# Tc00.1047053510683.20, Uncharacterized protein in Trypanosoma cruzi [Q4CNI4]

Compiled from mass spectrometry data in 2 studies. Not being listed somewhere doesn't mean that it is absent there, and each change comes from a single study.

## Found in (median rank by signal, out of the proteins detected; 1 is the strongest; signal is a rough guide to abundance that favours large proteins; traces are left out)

cultured cells  no. 850 of 1900 (1 study)
cultured cells  no. 990 of 1900 (1 study)
epimastigotes  no. 2000 of 7500 (1 study)